Gamma-sarcoglycan (Sgcg), Rattus norvegicus [Q5XID6]

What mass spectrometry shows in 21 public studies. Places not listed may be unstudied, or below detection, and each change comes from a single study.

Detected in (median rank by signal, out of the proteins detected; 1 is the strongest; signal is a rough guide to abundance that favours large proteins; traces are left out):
• right atrium [#610 of 5700 (1 study)]
• left atrium [#610 of 5600 (1 study)]
• right ventricle [#630 of 5300 (1 study)]
• left ventricle [#670 of 5400 (1 study)]
• atrial cardiomyocytes [#980 of 4400 (1 study)]
• heart [#1000 of 4300 (8 studies, middle half 720 to 1300)]
• skeletal muscle [#1100 of 3400 (1 study)]
• heart left ventricle [#1200 of 3300 (3 studies, 580 to 1400)]
• cardiomyocyte-neuron co-culture [#1400 of 2500 (1 study)]
• bone marrow mesenchymal stromal cells [#2700 of 7300 (1 study)]
• cardiomyocytes [#2300 of 4700 (2 studies, 1100 to 3500)]
• astrocytes [#2400 of 3700 (1 study)]

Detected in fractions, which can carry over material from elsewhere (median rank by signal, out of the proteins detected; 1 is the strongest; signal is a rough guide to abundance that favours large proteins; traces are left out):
• L6 myoblasts, membranes [#1000 of 6200 (1 study)]

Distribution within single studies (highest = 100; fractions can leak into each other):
• skeletal muscle 100, lung 15

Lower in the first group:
• membrane-enriched fraction of rat L6 myoblast cell line differentiated into myotubes; 1 day of differentiation vs undifferentiated myoblasts: 1.3x (n=3)
• membrane-enriched fraction of rat L6 myoblast cell line differentiated into myotubes; 3 days of differentiation vs undifferentiated myoblasts: 1.3x (n=3)
• membrane-enriched fraction of rat L6 myoblast cell line differentiated into myotubes; 7-day myotubes vs undifferentiated myoblasts: 1.4x (n=3)
• neonatal rat ventricular myocytes in culture; Tbx18 transduction vs GFP transduction: 1.4x (n=5)

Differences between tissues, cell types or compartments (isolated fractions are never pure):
• Rattus norvegicus; leg muscle vs kidney: quantified only in leg muscle (n=4)